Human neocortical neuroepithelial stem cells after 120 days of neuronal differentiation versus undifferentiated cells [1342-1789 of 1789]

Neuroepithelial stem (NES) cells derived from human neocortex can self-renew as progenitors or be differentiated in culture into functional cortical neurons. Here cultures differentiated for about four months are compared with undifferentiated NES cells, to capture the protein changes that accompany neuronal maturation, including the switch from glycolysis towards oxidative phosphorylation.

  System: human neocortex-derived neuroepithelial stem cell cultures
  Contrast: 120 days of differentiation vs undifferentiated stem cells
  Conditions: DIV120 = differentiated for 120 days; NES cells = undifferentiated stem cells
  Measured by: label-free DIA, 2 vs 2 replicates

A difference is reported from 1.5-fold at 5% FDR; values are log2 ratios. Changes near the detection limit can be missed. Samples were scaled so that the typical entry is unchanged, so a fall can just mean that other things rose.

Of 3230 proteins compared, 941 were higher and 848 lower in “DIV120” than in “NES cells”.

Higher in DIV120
gene	log2_fold_change	replicates_agreeing
CTSC	+1.0	2/2
COL8A1	+1.0	2/2
CYB5R3	+1.0	2/2
PEA15	+1.0	2/2
VANGL1	+1.0	2/2
DHRS4	+1.0	2/2
SH3PXD2B	+1.0	2/2
FTH1	+1.0	2/2
DNASE2	+1.0	2/2
RUSF1	+1.0	2/2
TRAPPC11	+1.0	2/2
MLEC	+1.0	2/2
IAH1	+1.0	2/2
PLPP3	+1.0	2/2
CDC42	+1.0	2/2
RAB12	+1.0	2/2
TSPAN3	+1.0	2/2
SBDS	+1.0	2/2
UCHL1	+1.0	2/2
NDUFB10	+1.0	2/2
SYNE1	+1.0	2/2
RUVBL2	+1.0	2/2
PALS2	+1.0	2/2
TBC1D15	+1.0	2/2
PALS1	+1.0	2/2
MYORG	+1.0	2/2
UBE4A	+1.0	2/2
RALA	+1.0	2/2
FH	+1.0	2/2
VPS13A	+0.9	2/2
RTN3	+0.9	2/2
GABARAPL2	+0.9	2/2
OCIAD1	+0.9	2/2
B4GAT1	+0.9	2/2
MRPL46	+0.9	2/2
HSD17B10	+0.9	2/2
FBXO22	+0.9	2/2
NME3	+0.9	2/2
HNRNPA3	+0.9	2/2
STON1	+0.9	2/2
GPHN	+0.9	2/2
NOVA1	+0.9	2/2
LANCL2	+0.9	2/2
STK11IP	+0.9	2/2
CNPY4	+0.9	2/2
RAB2B	+0.9	2/2
SPG21	+0.9	2/2
TMED1	+0.9	2/2
GNB4	+0.9	2/2
NOVA2	+0.9	2/2
MACROH2A1	+0.9	2/2
VPS33A	+0.9	2/2
EMC3	+0.9	2/2
NFS1	+0.9	2/2
DERA	+0.9	2/2
GNB1	+0.9	2/2
MAP1LC3B	+0.9	2/2
PDLIM1	+0.9	2/2
TMED7	+0.9	2/2
PLXNB2	+0.9	2/2
RAB7A	+0.9	2/2
GDI1	+0.9	2/2
FAM177A1	+0.9	2/2
PDE12	+0.9	2/2
NCSTN	+0.9	2/2
DTNA	+0.9	2/2
PANK3	+0.9	2/2
AGPAT3	+0.9	2/2
CLCN7	+0.9	2/2
PGLS	+0.9	2/2
BCKDHA	+0.9	2/2
QDPR	+0.9	2/2
NDUFA11	+0.9	2/2
SNX3	+0.9	2/2
BTF3L4	+0.9	2/2
FBXL2	+0.9	2/2
PPP3CC	+0.9	2/2
ATP2A2	+0.9	2/2
PDP1	+0.9	2/2
RRAGC	+0.9	2/2
TMEM67	+0.9	2/2
MDH1	+0.9	2/2
SERPINB6	+0.9	2/2
BPHL	+0.9	2/2
SLC25A24	+0.9	2/2
SUN1	+0.9	2/2
CAT	+0.9	2/2
PI4K2A	+0.9	2/2
ATP6V1C1	+0.9	2/2
GPD2	+0.9	2/2
HEMK2	+0.9	2/2
HACD3	+0.8	2/2
POGLUT3	+0.8	2/2
ESYT2	+0.8	2/2
CRMP1	+0.8	2/2
WDR7	+0.8	2/2
RBBP9	+0.8	2/2
DCAF8	+0.8	2/2
MPDZ	+0.8	2/2
PON2	+0.8	2/2
AIFM1	+0.8	2/2
YES1	+0.8	2/2
EIF5A2	+0.8	2/2
CYFIP2	+0.8	2/2
GLT8D1	+0.8	2/2
TACO1	+0.8	2/2
NECAP2	+0.8	2/2
COLGALT2	+0.8	2/2
ATP6V0A1	+0.8	2/2
DYNC1LI2	+0.8	2/2
VDAC2	+0.8	2/2
DNAJC13	+0.8	2/2
TARS2	+0.8	2/2
KGD4	+0.8	2/2
OAT	+0.8	2/2
PYCR3	+0.8	2/2
P4HTM	+0.8	2/2
PNPLA6	+0.8	2/2
ODF2	+0.8	2/2
STXBP1	+0.8	2/2
NDUFS4	+0.8	2/2
MRPL24	+0.8	2/2
UBXN6	+0.8	2/2
SSB	+0.8	2/2
TIMMDC1	+0.8	2/2
ITSN1	+0.8	2/2
KIF13B	+0.8	2/2
PSAT1	+0.8	2/2
HSPA4L	+0.8	2/2
EML3	+0.8	2/2
PHB1	+0.8	2/2
MBOAT2	+0.8	2/2
ANXA1	+0.8	2/2
SLC25A5	+0.8	2/2
BLMH	+0.8	2/2
TIMM21	+0.8	2/2
MRPS31	+0.8	2/2
HSD17B11	+0.8	2/2
PITHD1	+0.8	2/2
UQCRFS1P1	+0.8	2/2
ME2	+0.8	2/2
MSH6	+0.8	2/2
SELENOH	+0.8	2/2
ALAD	+0.8	2/2
PHB2	+0.8	2/2
UQCRFS1	+0.8	2/2
NAA16	+0.8	2/2
NEDD1	+0.8	2/2
FKBP2	+0.8	2/2
NIPSNAP1	+0.8	2/2
RAB13	+0.8	2/2
RMDN1	+0.8	2/2
NDUFB3	+0.8	2/2
ATP13A1	+0.8	2/2
LIN7C	+0.8	2/2
GAP43	+0.8	2/2
AGL	+0.8	2/2
SLC33A1	+0.8	2/2
SRR	+0.8	2/2
NCKAP1	+0.8	2/2
EIF4A2	+0.8	2/2
DNAJB6	+0.8	2/2
DLG1	+0.8	2/2
GAR1	+0.7	2/2
CSTB	+0.7	2/2
STX4	+0.7	2/2
ARF3	+0.7	2/2
MRPS33	+0.7	2/2
TMEM179B	+0.7	2/2
SEPTIN7	+0.7	2/2
ENDOD1	+0.7	2/2
AGPAT5	+0.7	2/2
DAP3	+0.7	2/2
PTPN11	+0.7	2/2
GHITM	+0.7	2/2
DIDO1	+0.7	2/2
WDR44	+0.7	2/2
RNPEP	+0.7	2/2
SSBP1	+0.7	2/2
PITPNA	+0.7	2/2
MRPS6	+0.7	2/2
PPIG	+0.7	2/2
PRKD1	+0.7	2/2
LRP1	+0.7	2/2
PRUNE1	+0.7	2/2
STOML2	+0.7	2/2
ISOC1	+0.7	2/2
NRAS	+0.7	2/2
MRPS7	+0.7	2/2
RAP1B	+0.7	2/2
ANKMY2	+0.7	2/2
NAGK	+0.7	2/2
ZCCHC3	+0.7	2/2
PTEN	+0.7	2/2
MIOS	+0.7	2/2
GPX4	+0.7	2/2
RHOG	+0.7	2/2
SERINC1	+0.7	2/2
NDUFV1	+0.7	2/2
RAB4A	+0.7	2/2
RRM2B	+0.7	2/2
MRPS18B	+0.7	2/2
AARS2	+0.7	2/2
PIP4K2B	+0.7	2/2
LAP3	+0.7	2/2
CANX	+0.7	2/2
ARPC5L	+0.7	2/2
TUBGCP3	+0.7	2/2
ELMOD2	+0.7	2/2
MMAB	+0.7	2/2
RAB9A	+0.7	2/2
UFM1	+0.7	2/2
CORO2B	+0.7	2/2
MDP1	+0.7	2/2
SARM1	+0.7	2/2
EEA1	+0.7	2/2
DDB1	+0.7	2/2
LNPK	+0.7	2/2
VPS16	+0.7	2/2
NDUFA6	+0.7	2/2
ATP6AP1	+0.7	2/2
AGPAT4	+0.7	2/2
TJP1	+0.7	2/2
ZNF512	+0.6	2/2
DHRS4L2	+0.6	2/2
DPM1	+0.6	2/2
RAB2A	+0.6	2/2
PARK7	+0.6	2/2
FDX1	+0.6	2/2
PCYOX1L	+0.6	2/2
OGDH	+0.6	2/2
FLNB	+0.6	2/2
NDUFS2	+0.6	2/2
WDR47	+0.6	2/2
MRPS35	+0.6	2/2
UQCRC1	+0.6	2/2
FITM2	+0.6	2/2
GCLM	+0.6	2/2
IQSEC1	+0.6	2/2
ALOX15	+0.6	2/2
HAX1	+0.6	2/2
PDXP	+0.6	2/2
FAM118B	+0.6	2/2
OSBPL9	+0.6	2/2
CALM1	+0.6	2/2
TMED10	+0.6	2/2
SEPTIN2	+0.6	2/2
TRMT10C	+0.6	2/2
EXD2	+0.6	2/2
MRPL2	+0.6	2/2
ST13	+0.6	2/2
MRPL41	+0.6	2/2
PTCD3	+0.6	2/2
CALR	+0.6	2/2
RPTOR	+0.6	2/2
HDGF	+0.6	2/2
NUDC	+0.6	2/2
ZRANB2	+0.6	2/2
DKC1	+0.6	2/2
PTPN23	+0.6	2/2
DNAJC3	+0.6	2/2
FTO	+0.6	2/2
NDUFA10	+0.6	2/2
PHKB	+0.6	2/2
TOLLIP	+0.6	2/2
DCPS	+0.6	2/2
LETM1	+0.6	2/2
DNAJA3	+0.6	2/2
SEC62	+0.6	2/2
SUPV3L1	+0.6	2/2

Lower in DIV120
gene	log2_fold_change	replicates_agreeing
RPL7A	-0.7	2/2
LUC7L	-0.7	2/2
SRRT	-0.7	2/2
TCF25	-0.7	2/2
EIF2B3	-0.7	2/2
NCOA5	-0.7	2/2
RPL24	-0.7	2/2
STXBP6	-0.7	2/2
PABPN1	-0.7	2/2
EIF4B	-0.7	2/2
GDI2	-0.7	2/2
LPCAT1	-0.7	2/2
ADSS2	-0.7	2/2
NUP54	-0.7	2/2
TMED5	-0.7	2/2
RPL31	-0.7	2/2
SLC3A2	-0.7	2/2
EIF3B	-0.7	2/2
GLUL	-0.7	2/2
PACSIN2	-0.7	2/2
RPL35	-0.7	2/2
TAGLN2	-0.7	2/2
RPL30	-0.7	2/2
FKBP3	-0.7	2/2
RPL27	-0.7	2/2
NAA10	-0.7	2/2
RPS4X	-0.7	2/2
SQSTM1	-0.7	2/2
HSP90AB1	-0.7	2/2
ACTBL2	-0.7	2/2
NUDCD3	-0.7	2/2
XRN2	-0.7	2/2
SF3A1	-0.7	2/2
CAPZA1	-0.7	2/2
POLDIP3	-0.7	2/2
XRCC6	-0.7	2/2
HACD2	-0.7	2/2
IRF2BPL	-0.7	2/2
DHX38	-0.7	2/2
TIA1	-0.7	2/2
TLK2	-0.7	2/2
DHX36	-0.7	2/2
RPL38	-0.7	2/2
SYMPK	-0.7	2/2
RABGAP1	-0.7	2/2
SLC35B2	-0.7	2/2
AHCY	-0.7	2/2
DBN1	-0.7	2/2
NUP93	-0.7	2/2
XRCC1	-0.7	2/2
CSTF3	-0.7	2/2
LUC7L2	-0.7	2/2
MCTS2	-0.7	2/2
RPLP2	-0.7	2/2
RPL23A	-0.7	2/2
OTUD4	-0.7	2/2
UBL5	-0.7	2/2
ERC1	-0.7	2/2
IGF2BP3	-0.7	2/2
RPS12	-0.7	2/2
VAPA	-0.7	2/2
ZNF346	-0.7	2/2
PABPC1L	-0.7	2/2
RBM27	-0.7	2/2
RBM17	-0.7	2/2
SH3GL1	-0.7	2/2
IKBKB	-0.7	2/2
PDAP1	-0.7	2/2
ACTL6A	-0.7	2/2
PCBP1	-0.7	2/2
RPL10A	-0.7	2/2
WAPL	-0.7	2/2
RAB8A	-0.7	2/2
CCT4	-0.7	2/2
HM13	-0.7	2/2
EIF2B1	-0.7	2/2
SH3GLB1	-0.7	2/2
RBPJ	-0.7	2/2
FNBP1L	-0.7	2/2
RPL7	-0.7	2/2
MCTS1	-0.7	2/2
RPS16	-0.7	2/2
CSDE1	-0.7	2/2
PDIA6	-0.7	2/2
SON	-0.7	2/2
COL6A1	-0.7	2/2
RPS8	-0.7	2/2
RAB3GAP2	-0.7	2/2
BZW2	-0.7	2/2
LASP1	-0.7	2/2
ZC3H7B	-0.7	2/2
SRP14	-0.7	2/2
RPS3	-0.7	2/2
AARS1	-0.7	2/2
DCTN1	-0.7	2/2
GTF3C1	-0.7	2/2
FBXO7	-0.7	2/2
RPL37A	-0.7	2/2
CCDC9	-0.7	2/2
SUN2	-0.7	2/2
MAGED2	-0.7	2/2
CSK	-0.7	2/2
MACF1	-0.7	2/2
BZW1	-0.7	2/2
NKX2-4	-0.7	2/2
DHX15	-0.7	2/2
IKBIP	-0.7	2/2
AARSD1	-0.7	2/2
EPHB2	-0.7	2/2
COPB1	-0.7	2/2
KPNA3	-0.6	2/2
MMP14	-0.6	2/2
RAP2C	-0.6	2/2
ARCN1	-0.6	2/2
SUMO1	-0.6	2/2
PABPC3	-0.6	2/2
ARF5	-0.6	2/2
AP1S2	-0.6	2/2
HBS1L	-0.6	2/2
RPL18	-0.6	2/2
IQGAP1	-0.6	2/2
GAPVD1	-0.6	2/2
U2SURP	-0.6	2/2
DDX18	-0.6	2/2
QARS1	-0.6	2/2
GAPDH	-0.6	2/2
CDC16	-0.6	2/2
TCEA1	-0.6	2/2
ATP6V1G1	-0.6	2/2
RACK1	-0.6	2/2
RPL4	-0.6	2/2
SEC23IP	-0.6	2/2
ELAC2	-0.6	2/2
NUP107	-0.6	2/2
ANO10	-0.6	2/2
RBBP4	-0.6	2/2
RSF1	-0.6	2/2
MBNL1	-0.6	2/2
RPS13	-0.6	2/2
RBM12	-0.6	2/2
RPS6	-0.6	2/2
ACTN4	-0.6	2/2
PRPF3	-0.6	2/2
EIF2S1	-0.6	2/2
ITPA	-0.6	2/2
SNW1	-0.6	2/2
HDLBP	-0.6	2/2
COMMD3	-0.6	2/2
NELFB	-0.6	2/2
AFDN	-0.6	2/2
TOP1	-0.6	2/2
SRP9	-0.6	2/2
HNRNPK	-0.6	2/2
HNRNPM	-0.6	2/2
RPS25	-0.6	2/2
LGALS3	-0.6	2/2
NT5C2	-0.6	2/2
PES1	-0.6	2/2
NUP155	-0.6	2/2
CNOT1	-0.6	2/2
XRCC5	-0.6	2/2
RPL11	-0.6	2/2
PDCD11	-0.6	2/2
DRG2	-0.6	2/2
DSTN	-0.6	2/2
RPS2	-0.6	2/2
RPL27A	-0.6	2/2
RPL12	-0.6	2/2
FUBP1	-0.6	2/2
PSMD1	-0.6	2/2
EIF1AX	-0.6	2/2
TPP2	-0.6	2/2
BPGM	-0.6	2/2
SFPQ	-0.6	2/2
RPL18A	-0.6	2/2
SF3A3	-0.6	2/2
DHX9	-0.6	2/2
PELO	-0.6	2/2